GLYMA_19G231900 – AB hydrolase-1 domain-containing protein, Glycine max

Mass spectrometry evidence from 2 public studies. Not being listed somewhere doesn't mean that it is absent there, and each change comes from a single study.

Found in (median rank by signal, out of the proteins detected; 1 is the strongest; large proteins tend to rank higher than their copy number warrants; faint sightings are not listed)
miso (microbial community with Glycine max): rank 450 of 1200 (1 study)
tofu: rank 610 of 1300 (1 study)
tempeh (microbial community with Glycine max): rank 580 of 1100 (1 study)
leaf: rank 5000 of 7200 (1 study)